Title: Ube2f (NEDD8-conjugating enzyme UBE2F) in Rattus norvegicus

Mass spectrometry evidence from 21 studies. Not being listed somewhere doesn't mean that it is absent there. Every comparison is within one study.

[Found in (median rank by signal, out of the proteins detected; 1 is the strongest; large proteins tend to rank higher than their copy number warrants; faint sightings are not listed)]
• brain	rank 2300 of 6100 (2 studies, 1900 to 2600)
• lateral septum	rank 2200 of 3800 (1 study)
• spinal cord	rank 3100 of 6200 (3 studies, 3000 to 3100)
• heart	rank 2800 of 4400 (5 studies, 860 to 4400)
• trigeminal ganglion	rank 2900 of 4800 (1 study)
• testis	rank 3300 of 5600 (1 study)
• hippocampus	rank 3900 of 6800 (4 studies, 3000 to 5500)
• submandibular gland	rank 3300 of 4700 (1 study)
• neurointermediate lobe of pituitary	rank 4200 of 7800 (1 study)
• bone marrow mesenchymal stromal cells	rank 4200 of 7300 (1 study)

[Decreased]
• ATG5 knockout vs wild type [rat PC12 cells (total cell lysate)]: 1.9× (n=3)